**Arabidopsis thaliana DTX24 Protein DETOXIFICATION 24**

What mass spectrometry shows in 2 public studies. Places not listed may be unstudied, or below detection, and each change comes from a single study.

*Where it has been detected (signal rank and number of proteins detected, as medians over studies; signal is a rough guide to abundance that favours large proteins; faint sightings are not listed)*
seed  no. 3900 of 7800 (1 study)

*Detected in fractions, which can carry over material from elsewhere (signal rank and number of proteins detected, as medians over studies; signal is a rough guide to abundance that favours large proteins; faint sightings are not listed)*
seed, polysomes  no. 1900 of 6400 (1 study)

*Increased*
imbibed (48 h) vs after-ripened seeds, monosomal fraction — seeds of Arabidopsis thaliana accession Cvi-0 — 3-fold (n=3)